GMP synthase [glutamine-hydrolyzing] (At1g63660) in Arabidopsis thaliana

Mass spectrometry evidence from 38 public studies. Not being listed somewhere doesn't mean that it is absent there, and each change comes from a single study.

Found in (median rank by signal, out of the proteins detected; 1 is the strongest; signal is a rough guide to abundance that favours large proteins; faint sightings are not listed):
  mature pollen — rank 680 of 3700 (1 study)
  whole plant — rank 960 of 4600 (5 studies, 720 to 4500)
  rosette — rank 990 of 4000 (2 studies, 930 to 1100)
  root — rank 1400 of 6600 (5 studies, 1000 to 3100)
  leaf epidermis — rank 1200 of 3700 (1 study)
  seedling — rank 1300 of 4300 (13 studies, middle half 980 to 1600)
  leaf epidermis (Arabidopsis thaliana with Fusarium graminearum) — rank 1400 of 3600 (1 study)
  seedling (Arabidopsis thaliana with Actinacidiphila bryophytorum) — rank 1200 of 2400 (1 study)
  seedling (Arabidopsis thaliana with Actinacidiphila cocklensis) — rank 1200 of 2400 (1 study)
  leaf — rank 1400 of 3100 (5 studies, 1100 to 2100)
  shoot — rank 2000 of 6000 (3 studies, 1100 to 2900)
  embryo — rank 1300 of 1900 (1 study)
  seed — rank 2700 of 7800 (1 study)

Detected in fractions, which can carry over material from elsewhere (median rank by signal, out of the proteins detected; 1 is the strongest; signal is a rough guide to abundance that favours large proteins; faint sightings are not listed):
  cell suspension culture, soluble fraction — rank 180 of 6000 (1 study)
  cultured cells, clathrin-coated vesicles — rank 460 of 3400 (1 study)
  cotyledon, soluble fraction — rank 330 of 1800 (1 study)
  hypocotyl, cytosol — rank 450 of 2900 (1 study)

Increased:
  imbibed (48 h) vs after-ripened seeds, monosomal fraction, in seeds of Arabidopsis thaliana accession Col-0: 4.2x (n=3)
  imbibed (48 h) vs freshly harvested seeds, polysomal fraction, in seeds of Arabidopsis thaliana accession Col-0: 3.4x (n=3)

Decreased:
  Cvi-0 vs Col-0, imbibed seeds, monosomal fraction, in seeds of Arabidopsis thaliana accession Cvi-0 vs seeds of Arabidopsis thaliana accession Col-0: 2.3x (n=3)
  Cvi-0 vs Col-0, imbibed seeds, polysomal fraction, in seeds of Arabidopsis thaliana accession Cvi-0 vs seeds of Arabidopsis thaliana accession Col-0: 2.3x (n=3)
  72 h white light vs 0 h (etiolated), in whole seedlings of Arabidopsis thaliana Col-0 grown 3 days in the dark: 1.6x (n=3)
  snap33-1 mutant vs wild type, in 12-day-old Arabidopsis thaliana seedlings: 1.7x (n=3)